# ZMO1463 (TonB-dependent receptor), Zymomonas mobilis

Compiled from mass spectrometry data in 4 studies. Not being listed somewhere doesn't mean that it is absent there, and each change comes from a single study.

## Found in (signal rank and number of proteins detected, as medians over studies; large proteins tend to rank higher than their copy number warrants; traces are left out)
cultured cells: no. 960 of 1500 (3 studies, 800 to 1100)

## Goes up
cellobiose-adapted growth vs glucose growth, in cell pellets of Zymomonas mobilis ZM4 expressing Caulobacter crescentus glycosyl hydrolase GH3: quantified only in cellobiose (n=3)
aerobic vs anaerobic growth, rich medium, stationary phase, in Zymomonas mobilis ZM4 cells grown in rich medium with glucose: quantified only in RMG aerobic stationary (n=3)
minimal vs rich medium, anaerobic, stationary phase, in Zymomonas mobilis ZM4 cells grown in minimal medium with glucose vs Zymomonas mobilis ZM4 cells grown in rich medium with glucose: quantified only in MMG anaerobic stationary (n=3)

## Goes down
6 h vs first sample during ammonium-limited shift to N2 fixation, in anaerobic minimal-medium cultures of Zymomonas mobilis ZM4 grown on glucose: 1.9× (n=3)
25% hydrolysate vs minimal medium, in Zymomonas mobilis ZM4 cultures grown anaerobically: 1.6× (n=3)
50% hydrolysate vs minimal medium, in Zymomonas mobilis ZM4 cultures grown anaerobically: 2.7× (n=3)
100% hydrolysate vs minimal medium, in Zymomonas mobilis ZM4 cultures grown anaerobically: 2× (n=3)
0.8 M ethanol vs untreated minimal medium, in Zymomonas mobilis ZM4 cultures grown anaerobically: 1.8× (n=3); this study has 2 more such comparisons